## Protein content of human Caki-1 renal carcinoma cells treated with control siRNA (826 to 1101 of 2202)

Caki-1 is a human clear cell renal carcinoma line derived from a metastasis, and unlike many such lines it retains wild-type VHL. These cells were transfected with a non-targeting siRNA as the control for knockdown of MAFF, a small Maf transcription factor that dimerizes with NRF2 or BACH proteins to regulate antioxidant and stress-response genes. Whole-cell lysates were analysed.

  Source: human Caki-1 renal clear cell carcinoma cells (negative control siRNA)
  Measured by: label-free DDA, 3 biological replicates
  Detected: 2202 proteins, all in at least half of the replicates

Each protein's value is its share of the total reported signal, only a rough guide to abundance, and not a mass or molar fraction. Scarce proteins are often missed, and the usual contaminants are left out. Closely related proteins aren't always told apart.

Rank	Gene	Protein id	Protein	Abundance (ppm)	Detected in
826	NAA15	Q9BXJ9	N-alpha-acetyltransferase 15, NatA auxiliary subunit	140	3/3
827	H2AC4	P04908	Histone H2A type 1-B/E	140	3/3
828	HNRNPUL2	Q1KMD3	Heterogeneous nuclear ribonucleoprotein U-like protein 2	140	3/3
829	GNG12	Q9UBI6	Guanine nucleotide-binding protein G(I)/G(S)/G(O) subunit gamma-12	140	3/3
830	PAK2	Q13177	Serine/threonine-protein kinase PAK 2	140	3/3
831	XRN2	Q9H0D6	5'-3' exoribonuclease 2	140	3/3
832	ATP1B1	P05026	Sodium/potassium-transporting ATPase subunit beta-1	140	3/3
833	HADHB	P55084	Trifunctional enzyme subunit beta, mitochondrial	140	3/3
834	RPL27	P61353	Large ribosomal subunit protein eL27	140	3/3
835	COPZ1	P61923	Coatomer subunit zeta-1	140	3/3
836	ACADM	F6YB23	Medium-chain specific acyl-CoA dehydrogenase, mitochondrial	140	3/3
837	CSRP1	E9PP21	Cysteine and glycine-rich protein 1	140	3/3
838	CNN3	Q15417	Calponin-3	140	3/3
839	DTYMK	P23919	Thymidylate kinase	140	3/3
840	YBX1	P67809	Y-box-binding protein 1	140	3/3
841	TIGAR	Q9NQ88	Fructose-2,6-bisphosphatase TIGAR	140	3/3
842	ECH1	Q13011	Delta(3,5)-Delta(2,4)-dienoyl-CoA isomerase, mitochondrial	140	3/3
843	ANPEP	P15144	Aminopeptidase N	130	3/3
844	CRK	P46108	Adapter molecule crk	130	3/3
845	HNRNPUL2-BSCL2	H3BQZ7	Heterogeneous nuclear ribonucleoprotein U-like protein 2	130	3/3
846	RPL19	J3QR09	Ribosomal protein L19	130	3/3
847	ARHGAP1	Q07960	Rho GTPase-activating protein 1	130	3/3
848	PDLIM5	Q96HC4	PDZ and LIM domain protein 5	130	3/3
849	SNRNP70	P08621	U1 small nuclear ribonucleoprotein 70 kDa	130	3/3
850	CSNK2A1	P68400	Casein kinase II subunit alpha	130	3/3
851	PSMD7	P51665	26S proteasome non-ATPase regulatory subunit 7	130	3/3
852	LAMP2	A0A9L9PXQ4	Lysosomal associated membrane protein 2	130	3/3
853	STK26	B4E0Y9	non-specific serine/threonine protein kinase	130	3/3
854	FLII	Q13045	Protein flightless-1 homolog	130	3/3
855	TRMT112	Q9UI30	Multifunctional methyltransferase subunit TRM112-like protein	130	3/3
856	EIF2A	Q9BY44	Eukaryotic translation initiation factor 2A	130	3/3
857	ABRACL	Q9P1F3	Costars family protein ABRACL	130	3/3
858	FUBP3	Q96I24	Far upstream element-binding protein 3	130	3/3
859	DYNLRB1	Q9NP97	Dynein light chain roadblock-type 1	130	3/3
860	GFUS	Q13630	GDP-L-fucose synthase	130	3/3
861	CD2AP	Q9Y5K6	CD2-associated protein	130	3/3
862	PTBP3	O95758	Polypyrimidine tract-binding protein 3	130	3/3
863	GNS	P15586	N-acetylglucosamine-6-sulfatase	130	3/3
864	TMSB4X	P62328	Thymosin beta-4	130	3/3
865	CD70	P32970	CD70 antigen	130	3/3
866	PFDN4	Q9NQP4	Prefoldin subunit 4	130	3/3
867	BUB3	O43684	Mitotic checkpoint protein BUB3	130	3/3
868	SUCLG2	Q96I99	Succinate--CoA ligase [GDP-forming] subunit beta, mitochondrial	130	3/3
869	HNRNPUL1	Q9BUJ2	Heterogeneous nuclear ribonucleoprotein U-like protein 1	130	3/3
870	RHOC	Q5JR08	Rho-related GTP-binding protein RhoC	130	3/3
871	HARS1	P12081	Histidine--tRNA ligase, cytoplasmic	130	3/3
872	HGH1	Q9BTY7	Protein HGH1 homolog	130	3/3
873	RPL32	F8W727	Ribosomal protein L32	130	3/3
874	RPL35	P42766	Large ribosomal subunit protein uL29	130	3/3
875	RAB14	P61106	Ras-related protein Rab-14	130	3/3
876	UFM1	P61960	Ubiquitin-fold modifier 1	130	3/3
877	SEC24C	G5EA31	SEC24 homolog C, COPII coat complex component	130	3/3
878	Q56UQ5	Q56UQ5	TPT1-like protein	130	3/3
879	EIF5B	A0A087WUT6	Eukaryotic translation initiation factor 5B	130	3/3
880	SMC4	Q9NTJ3	Structural maintenance of chromosomes protein 4	130	3/3
881	FXR1	A0A8V8TMQ1	RNA-binding protein FXR1	120	3/3
882	TMEM109	Q9BVC6	Voltage-gated monoatomic cation channel TMEM109	120	3/3
883	LAMP1	P11279	Lysosome-associated membrane glycoprotein 1	120	3/3
884	MTHFD1L	A0A087WVM4	formate--tetrahydrofolate ligase	120	3/3
885	DEK	P35659	Protein DEK	120	3/3
886	DUT	H0YKC5	Deoxyuridine 5'-triphosphate nucleotidohydrolase	120	3/3
887	TOMM34	Q15785	Mitochondrial import receptor subunit TOM34	120	3/3
888	GFM1	Q96RP9	Elongation factor G, mitochondrial	120	3/3
889	UBE2K	P61086	Ubiquitin-conjugating enzyme E2 K	120	3/3
890	ALDOC	P09972	Fructose-bisphosphate aldolase C	120	2/3
891	HSPA4L	O95757	Heat shock 70 kDa protein 4L	120	3/3
892	NDUFS3	O75489	NADH dehydrogenase [ubiquinone] iron-sulfur protein 3, mitochondrial	120	3/3
893	AIMP1	Q12904	Aminoacyl tRNA synthase complex-interacting multifunctional protein 1	120	3/3
894	SRSF9	A0A9L9PX63	Serine and arginine rich splicing factor 9	120	3/3
895	CSTF2	P33240	Cleavage stimulation factor subunit 2	120	3/3
896	CLTA	F8WF69	Clathrin light chain	120	3/3
897	AMPD2	H0Y360	AMP deaminase	120	3/3
898	UBE2NL	Q5JXB2	Putative ubiquitin-conjugating enzyme E2 N-like	120	3/3
899	ME2	A0A1W2PR68	Malic enzyme	120	3/3
900	ATP12A	P54707	Potassium-transporting ATPase alpha chain 2	120	3/3
901	PRPF8	Q6P2Q9	Pre-mRNA-processing-splicing factor 8	120	3/3
902	TNKS1BP1	Q9C0C2	182 kDa tankyrase-1-binding protein	120	3/3
903	INA	Q16352	Alpha-internexin	120	3/3
904	IARS2	Q9NSE4	Isoleucine--tRNA ligase, mitochondrial	120	3/3
905	A0A6Q8PFP0	A0A6Q8PFP0	G1/S-specific cyclin-D2	110	3/3
906	PFDN6	O15212	Prefoldin subunit 6	110	3/3
907	DDX18	Q9NVP1	ATP-dependent RNA helicase DDX18	110	3/3
908	TUBA1C	Q9BQE3	Tubulin alpha-1C chain	110	3/3
909	GFPT2	O94808	Glutamine--fructose-6-phosphate aminotransferase [isomerizing] 2	110	3/3
910	RANBP6	O60518	Ran-binding protein 6	110	3/3
911	LMAN1	P49257	Protein ERGIC-53	110	2/3
912	PABPC5	Q96DU9	Polyadenylate-binding protein 5	110	3/3
913	SAE1	M0QZS6	SUMO1 activating enzyme subunit 1	110	3/3
914	SNRPF	P62306	Small nuclear ribonucleoprotein F	110	3/3
915	EIF4G2	P78344	Eukaryotic translation initiation factor 4 gamma 2	110	3/3
916	COX4I1	P13073	Cytochrome c oxidase subunit 4 isoform 1, mitochondrial	110	3/3
917	SNRPD3	P62318	Small nuclear ribonucleoprotein Sm D3	110	3/3
918	HK1	P19367	Hexokinase-1	110	3/3
919	DAP3	P51398	Small ribosomal subunit protein mS29	110	3/3
920	NOP2	P46087	28S rRNA (cytosine(4447)-C(5))-methyltransferase	110	3/3
921	ALDH9A1	P49189	4-trimethylaminobutyraldehyde dehydrogenase	110	3/3
922	RPA2	P15927	Replication protein A 32 kDa subunit	110	3/3
923	PALLD	Q8WX93	Palladin	110	3/3
924	QKI	Q96PU8	KH domain-containing RNA-binding protein QKI	110	3/3
925	TMEM14C	Q9P0S9	Transmembrane protein 14C	110	3/3
926	FERMT2	H0YJ34	FERM domain containing kindlin 2	110	3/3
927	COX7A2	D6RIE3	Cytochrome c oxidase subunit 7A2, mitochondrial	110	3/3
928	HMGB1	P09429	High mobility group protein B1	110	3/3
929	PRMT5	O14744	Protein arginine N-methyltransferase 5	110	3/3
930	ECHS1	P30084	Enoyl-CoA hydratase, mitochondrial	110	3/3
931	FBLL1	A6NHQ2	RNA 2'-O-methyltransferase FBLL1	110	3/3
932	CLNS1A	E9PJF4	Methylosome subunit pICln	110	3/3
933	IMPDH1	P20839	Inosine-5'-monophosphate dehydrogenase 1	110	3/3
934	RAB10	P61026	Ras-related protein Rab-10	110	3/3
935	LSM7	Q9UK45	U6 snRNA-associated Sm-like protein LSm7	110	3/3
936	NUDC	Q9Y266	Nuclear migration protein nudC	110	3/3
937	SRRT	Q9BXP5	Serrate RNA effector molecule homolog	110	3/3
938	RBM25	P49756	RNA-binding protein 25	100	2/3
939	RFC4	P35249	Replication factor C subunit 4	100	3/3
940	HM13	Q8TCT9	Signal peptide peptidase	100	3/3
941	SAR1A	Q9NR31	Small COPII coat GTPase SAR1A	100	3/3
942	NEDD8	Q15843	Ubiquitin-like protein NEDD8	100	3/3
943	EIF3D	O15371	Eukaryotic translation initiation factor 3 subunit D	100	3/3
944	APEH	C9JIF9	Acylamino-acid-releasing enzyme	100	3/3
945	PAPSS2	O95340	Bifunctional 3'-phosphoadenosine 5'-phosphosulfate synthase 2	100	3/3
946	SNRPN	P63162	Small nuclear ribonucleoprotein-associated protein N	100	3/3
947	COX5B	P10606	Cytochrome c oxidase subunit 5B, mitochondrial	100	3/3
948	SLC25A13	Q9UJS0	Electrogenic aspartate/glutamate antiporter SLC25A13, mitochondrial	100	3/3
949	VDAC3	Q9Y277	Non-selective voltage-gated ion channel VDAC3	100	3/3
950	#CONTAM#ENSEMBL:ENSP00000377550	#CONTAM#ENSEMBL:ENSP00000377550		100	3/3
951	PGRMC2	O15173	Membrane-associated progesterone receptor component 2	100	3/3
952	FAM3C	Q92520	Protein FAM3C	100	3/3
953	NOP56	O00567	Nucleolar protein 56	100	3/3
954	OTUB1	Q96FW1	Ubiquitin thioesterase OTUB1	100	3/3
955	PMPCB	O75439	Mitochondrial-processing peptidase subunit beta	100	3/3
956	SERPINB6	P35237	Serpin B6	100	2/3
957	GGH	Q92820	Gamma-glutamyl hydrolase	100	2/3
958	GGT1	P19440	Glutathione hydrolase 1 proenzyme	100	3/3
959	DNAJC8	O75937	DnaJ homolog subfamily C member 8	100	3/3
960	MSH6	P52701	DNA mismatch repair protein Msh6	100	3/3
961	DNM1	Q05193	Dynamin-1	100	3/3
962	A0A494C1T6	A0A494C1T6	Succinate dehydrogenase [ubiquinone] flavoprotein subunit, mitochondrial	100	3/3
963	NT5E	P21589	5'-nucleotidase	100	3/3
964	CSNK2A3	Q8NEV1	Casein kinase II subunit alpha 3	100	3/3
965	ARL1	P40616	ADP-ribosylation factor-like protein 1	99	3/3
966	CFL2	Q9Y281	Cofilin-2	99	3/3
967	VPS26A	O75436	Vacuolar protein sorting-associated protein 26A	99	3/3
968	RPL36	Q9Y3U8	Large ribosomal subunit protein eL36	99	3/3
969	NIT2	Q9NQR4	Omega-amidase NIT2	99	3/3
970	CAPNS2	Q96L46	Calpain small subunit 2	99	3/3
971	DRG1	Q9Y295	Developmentally-regulated GTP-binding protein 1	99	3/3
972	PPP1R12A	O14974	Protein phosphatase 1 regulatory subunit 12A	98	3/3
973	DPY30	Q9C005	Protein dpy-30 homolog	98	2/3
974	PRPF40A	O75400	Pre-mRNA-processing factor 40 homolog A	98	3/3
975	GPX1	A0A994J430	Glutathione peroxidase	98	3/3
976	A0A1B0GVF1	A0A1B0GVF1	Uncharacterized protein	98	3/3
977	GGT3P	A6NGU5	Putative glutathione hydrolase 3 proenzyme	98	3/3
978	ERAP1	Q9NZ08	Endoplasmic reticulum aminopeptidase 1	98	3/3
979	ACP1	P24666	Low molecular weight phosphotyrosine protein phosphatase	98	3/3
980	NUP214	A0A494C1F2	Nucleoporin 214	97	3/3
981	CHCHD2P9	Q5T1J5	Putative coiled-coil-helix-coiled-coil-helix domain-containing protein CHCHD2P9, mitochondrial	97	3/3
982	DDX6	P26196	Probable ATP-dependent RNA helicase DDX6	97	3/3
983	ARPC5	O15511	Actin-related protein 2/3 complex subunit 5	97	3/3
984	EHD1	A0A024R571	EH domain containing 1	97	3/3
985	TMOD3	Q9NYL9	Tropomodulin-3	97	3/3
986	AP1B1	Q10567	AP-1 complex subunit beta-1	96	3/3
987	LSM3	P62310	U6 snRNA-associated Sm-like protein LSm3	96	3/3
988	MANF	P55145	Mesencephalic astrocyte-derived neurotrophic factor	96	3/3
989	MAGOH	P61326	Protein mago nashi homolog	95	3/3
990	A0A994J514	A0A994J514	Transforming protein RhoA	95	3/3
991	PLAA	Q9Y263	Phospholipase A-2-activating protein	95	3/3
992	ITGA3	P26006	Integrin alpha-3	95	3/3
993	EIF4E	P06730	Eukaryotic translation initiation factor 4E	94	3/3
994	DYNLRB2	H3BQI1	Dynein light chain roadblock-type 2	94	3/3
995	AKR7L	Q8NHP1	Aflatoxin B1 aldehyde reductase member 4	94	3/3
996	LACTB2	Q53H82	Endoribonuclease LACTB2	94	3/3
997	TXNL1	O43396	Thioredoxin-like protein 1	94	3/3
998	H3BNX3	H3BNX3	FAD/NAD(P)-binding domain-containing protein	94	3/3
999	PTTG1IP	P53801	Pituitary tumor-transforming gene 1 protein-interacting protein	93	2/3
1000	OGDH	Q02218	2-oxoglutarate dehydrogenase complex component E1	93	3/3
1001	MTDH	Q86UE4	Protein LYRIC	92	3/3
1002	DNAJC9	Q8WXX5	DnaJ homolog subfamily C member 9	92	3/3
1003	KTN1	Q86UP2	Kinectin	92	3/3
1004	PPAT	Q06203	Amidophosphoribosyltransferase	92	3/3
1005	LIMA1	F8VQE1	LIM domain and actin binding 1	91	3/3
1006	SEC22B	O75396	Vesicle-trafficking protein SEC22b	91	3/3
1007	PFKL	P17858	ATP-dependent 6-phosphofructokinase, liver type	90	3/3
1008	EFHD1	Q9BUP0	EF-hand domain-containing protein D1	90	3/3
1009	RAP1B	P61224	Ras-related protein Rap-1b	90	3/3
1010	ATP4A	P20648	Potassium-transporting ATPase alpha chain 1	90	3/3
1011	RSL1D1	J3QSV6	Ribosomal L1 domain containing 1	90	3/3
1012	MCTS1	Q9ULC4	Malignant T-cell-amplified sequence 1	90	3/3
1013	CDK6	Q00534	Cyclin-dependent kinase 6	89	3/3
1014	NOP58	Q9Y2X3	Nucleolar protein 58	89	3/3
1015	HMGB1P1	B2RPK0	High mobility group protein B1-like 1	89	3/3
1016	CTHRC1	Q96CG8	Collagen triple helix repeat-containing protein 1	89	3/3
1017	PPP1R7	H7C003	Protein phosphatase 1 regulatory subunit 7	89	3/3
1018	UFD1	Q92890	Ubiquitin recognition factor in ER-associated degradation protein 1	88	3/3
1019	UBQLN1	Q9UMX0	Ubiquilin-1	88	3/3
1020	FARSA	Q9Y285	Phenylalanine--tRNA ligase alpha subunit	88	3/3
1021	GLB1	P16278	Beta-galactosidase	88	3/3
1022	A2A4G1	A2A4G1		88	3/3
1023	TOP1	P11387	DNA topoisomerase 1	87	3/3
1024	DNAJA1	P31689	DnaJ homolog subfamily A member 1	87	3/3
1025	RECQL	P46063	ATP-dependent DNA helicase Q1	87	3/3
1026	NIBAN1	Q9BZQ8	Protein Niban 1	87	3/3
1027	NTPCR	Q5TDF0	Chromosome 1 open reading frame 57, isoform CRA_a	87	3/3
1028	GNL3	Q9BVP2	Guanine nucleotide-binding protein-like 3	87	3/3
1029	OTUD6B	A0A087X0W9	ubiquitinyl hydrolase 1	87	3/3
1030	COX6C	P09669	Cytochrome c oxidase subunit 6C	87	3/3
1031	TIMM50	Q3ZCQ8	Mitochondrial import inner membrane translocase subunit TIM50	86	3/3
1032	DERL1	Q9BUN8	Derlin-1	86	2/3
1033	GOLPH3	Q9H4A6	Golgi phosphoprotein 3	86	3/3
1034	RPL10L	Q96L21	Ribosomal protein uL16-like	86	3/3
1035	ATP5PF	P18859	ATP synthase peripheral stalk subunit F6, mitochondrial	86	3/3
1036	TRA2A	Q13595	Transformer-2 protein homolog alpha	86	3/3
1037	SFXN1	Q9H9B4	Sideroflexin-1	86	3/3
1038	ACY1	A0A1B0GU86	N-acyl-aliphatic-L-amino acid amidohydrolase	86	3/3
1039	TMEM33	P57088	Transmembrane protein 33	86	3/3
1040	PAFAH1B3	Q15102	Platelet-activating factor acetylhydrolase IB subunit alpha1	85	3/3
1041	SUMF2	J3KQJ1	Sulfatase modifying factor 2	85	3/3
1042	CIAPIN1	Q6FI81	Anamorsin	85	3/3
1043	ACTL6A	O96019	Actin-like protein 6A	85	3/3
1044	RAP1A	P62834	Ras-related protein Rap-1A	85	3/3
1045	SLC25A24	Q6NUK1	Mitochondrial adenyl nucleotide antiporter SLC25A24	85	3/3
1046	GNAI3	P08754	Guanine nucleotide-binding protein G(i) subunit alpha-3	84	3/3
1047	UBA6	A0AVT1	Ubiquitin-like modifier-activating enzyme 6	84	3/3
1048	PSMB9	P28065	Proteasome subunit beta type-9	84	3/3
1049	EIF3K	K7ERF1	Eukaryotic translation initiation factor 3 subunit K	84	3/3
1050	GNPDA1	P46926	Glucosamine-6-phosphate deaminase 1	84	2/3
1051	SH3GL1	Q99961	Endophilin-A2	84	3/3
1052	SRSF6	A0A590UJP7	Serine and arginine rich splicing factor 6	84	3/3
1053	EIF1AX	P47813	Eukaryotic translation initiation factor 1A, X-chromosomal	84	3/3
1054	IDH2	P48735	Isocitrate dehydrogenase [NADP], mitochondrial	83	3/3
1055	ELAC2	Q9BQ52	Zinc phosphodiesterase ELAC protein 2	83	3/3
1056	ACTB	A0A2R8Y793	Actin, cytoplasmic 1	83	3/3
1057	GLOD4	Q9HC38	Glyoxalase domain-containing protein 4	83	3/3
1058	GGT2P	P36268	Inactive glutathione hydrolase 2	82	3/3
1059	EIF1AY	O14602	Eukaryotic translation initiation factor 1A, Y-chromosomal	82	3/3
1060	GRPEL1	Q9HAV7	GrpE protein homolog 1, mitochondrial	82	3/3
1061	TES	Q9UGI8	Testin	82	3/3
1062	PCMT1	P22061	Protein-L-isoaspartate(D-aspartate) O-methyltransferase	82	3/3
1063	THOP1	P52888	Thimet oligopeptidase	81	3/3
1064	GALE	Q14376	UDP-glucose 4-epimerase	81	3/3
1065	AP1G1	O43747	AP-1 complex subunit gamma-1	81	3/3
1066	PPM1G	O15355	Protein phosphatase 1G	80	3/3
1067	CTSZ	A0A7P0T8I6	cathepsin X	80	3/3
1068	KHDRBS1	Q07666	KH domain-containing, RNA-binding, signal transduction-associated protein 1	80	3/3
1069	F8W1U5	F8W1U5	DUF3456 domain-containing protein	80	3/3
1070	UBE2V2	Q15819	Ubiquitin-conjugating enzyme E2 variant 2	80	3/3
1071	RBM14	Q96PK6	RNA-binding protein 14	80	3/3
1072	RPA3	B5MC59	Replication protein A3	80	3/3
1073	P4HA1	P13674	Prolyl 4-hydroxylase subunit alpha-1	80	2/3
1074	PDCD6	A0A024QZ42	HCG1985580, isoform CRA_c	79	3/3
1075	NAXE	Q8NCW5	NAD(P)H-hydrate epimerase	79	3/3
1076	DDX46	Q7L014	Probable ATP-dependent RNA helicase DDX46	79	3/3
1077	SNX3	O60493	Sorting nexin-3	79	3/3
1078	DIAPH1	O60610	Protein diaphanous homolog 1	78	3/3
1079	IPO9	Q96P70	Importin-9	78	3/3
1080	DNAJC7	A0A6I8PS32	DnaJ heat shock protein family (Hsp40) member C7	78	3/3
1081	NCAPD2	Q15021	Condensin complex subunit 1	78	3/3
1082	UAP1	Q16222	UDP-N-acetylhexosamine pyrophosphorylase	78	3/3
1083	CCAR2	Q8N163	Cell cycle and apoptosis regulator protein 2	78	3/3
1084	EIF2AK2	P19525	Interferon-induced, double-stranded RNA-activated protein kinase	78	3/3
1085	ACSL3	O95573	Fatty acid CoA ligase Acsl3	77	2/3
1086	UBE2V1	Q13404	Ubiquitin-conjugating enzyme E2 variant 1	77	3/3
1087	VAMP3	Q15836	Vesicle-associated membrane protein 3	77	2/3
1088	FEN1	P39748	Flap endonuclease 1	77	3/3
1089	SDHB	A0A087WWT1	Succinate dehydrogenase [ubiquinone] iron-sulfur subunit, mitochondrial	77	3/3
1090	ERLIN1	O75477	Erlin-1	77	3/3
1091	SH3BGRL3	Q9H299	SH3 domain-binding glutamic acid-rich-like protein 3	77	3/3
1092	REXO2	H0YGR4	RNA exonuclease 2	77	3/3
1093	HNRNPA0	Q13151	Heterogeneous nuclear ribonucleoprotein A0	76	3/3
1094	GSR	P00390	Glutathione reductase, mitochondrial	76	3/3
1095	HEBP1	Q9NRV9	Heme-binding protein 1	76	3/3
1096	EHD2	Q9NZN4	EH domain-containing protein 2	76	3/3
1097	DNM3	Q9UQ16	Dynamin-3	76	3/3
1098	USO1	O60763	General vesicular transport factor p115	75	3/3
1099	GALNT2	Q10471	Polypeptide N-acetylgalactosaminyltransferase 2	75	3/3
1100	UMPS	P11172	Uridine 5'-monophosphate synthase	75	3/3
1101	NT5DC1	Q5TFE4	5'-nucleotidase domain-containing protein 1	75	3/3